Title: Uncharacterized protein (PF3D7_0504800) in Plasmodium falciparum [C0H4C4]

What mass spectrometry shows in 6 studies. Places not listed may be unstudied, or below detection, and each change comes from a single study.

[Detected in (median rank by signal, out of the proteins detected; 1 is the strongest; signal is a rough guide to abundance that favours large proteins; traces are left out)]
* asexual blood stage (Plasmodium falciparum with Homo sapiens) | rank 2200 of 5900 (1 study)
* cultured cells (Plasmodium falciparum with Homo sapiens) | rank 1600 of 2600 (1 study)
* gametocytes | rank 2300 of 4300 (1 study)
* cultured cells | rank 2500 of 3800 (2 studies, 2200 to 2900)

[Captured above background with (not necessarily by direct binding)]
* PhIL1-BirA-GFP with biotin vs wild-type 3D7 with biotin [streptavidin pull-downs from Plasmodium falciparum PfPhIL1-BirA-GFP blood-stage parasites vs streptavidin pull-downs from Plasmodium falciparum 3D7 blood-stage parasites]: 2.6x (n=2)
* SPM3-BirA*-GFP pull-down vs parental control pull-down [streptavidin pull-downs from Plasmodium falciparum 3D7-iGP stage III gametocytes grown in human erythrocytes]: 2.3x (n=3)